# Coiled-coil domain-containing protein 18 (Ccdc18) in Mus musculus [Q640L5]

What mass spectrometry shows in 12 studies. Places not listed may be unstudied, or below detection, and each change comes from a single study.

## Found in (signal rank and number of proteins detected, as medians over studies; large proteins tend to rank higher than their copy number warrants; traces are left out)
• activated T cells	#160 of 2300 (1 study)
• cardiomyocytes	#940 of 1300 (1 study)
• cortical GFP-negative cells	#2100 of 4700 (1 study)
• striatum	#3900 of 7800 (1 study)
• E0771 cells	#3900 of 6000 (1 study)
• blood progenitor cells	#5300 of 8300 (1 study)

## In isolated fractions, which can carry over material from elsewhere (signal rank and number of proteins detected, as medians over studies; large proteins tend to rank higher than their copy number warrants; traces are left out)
• embryonic stem cells, chromatin	#1300 of 7900 (1 study)
• cerebellum, synaptic membranes	#830 of 3000 (1 study)

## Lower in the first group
• C2C12 mouse myotubes; T-cadherin siRNA vs control siRNA: 2.3-fold (n=4)
• kidney of C57BL/6J mice; 4 weeks vs 1 week of age: 1.8-fold (n=10)

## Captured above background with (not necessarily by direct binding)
• anti-FLAG pull-downs from crosslinked chromatin of mouse embryonic stem cells; wild-type Morc3-3xFLAG rescue pull-down vs untagged control pull-down: quantified only in Morc3 wt rescue (n=3)

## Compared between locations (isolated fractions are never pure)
• Mus musculus; GFP-positive interneurons vs GFP-negative cells, both sham: 1.7-fold lower (n=6)

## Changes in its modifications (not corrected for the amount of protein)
• S1356 phosphorylation (Q640L5): Erk1-knockout, Erk2-null mouse embryonic stem cells expressing analogue-sensitive Erk2 Q103A and inducible cRAF-ErT2; 4OHT induction of cRAF-ErT2 (2 h) vs non-induced, both with DMSO: 2.7-fold higher (n=3)
• S1356 phosphorylation (Q640L5): Erk1-knockout, Erk2-null mouse embryonic stem cells expressing analogue-sensitive Erk2 Q103A and inducible cRAF-ErT2; 1-NM-PP1 vs DMSO pretreatment, both with 4OHT induction: 2-fold lower (n=3)